== Pseudomonas aeruginosa dppA1 (Di/tripeptide-binding protein 1) ==

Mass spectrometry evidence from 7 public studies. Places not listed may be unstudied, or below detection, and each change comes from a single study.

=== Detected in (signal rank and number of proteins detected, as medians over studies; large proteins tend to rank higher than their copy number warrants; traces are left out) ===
• pellicle biofilm | rank 10 of 1800 (1 study)
• cultured cells | rank 520 of 2600 (6 studies, 36 to 1000)

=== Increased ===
• Pseudomonas aeruginosa PA14 liquid cultures; 6 h vs 1 h of growth: 1.9-fold (n=4)

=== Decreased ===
• Pseudomonas aeruginosa PA14 cells grown in metal-replete chemically defined medium; 10 µM calprotectin vs untreated: 1.7-fold (n=5)
• Pseudomonas aeruginosa UCBPP-PA14 cells in MOPS minimal medium; nutrient-replete growth vs 48 h nitrogen starvation: 2.8-fold (n=4)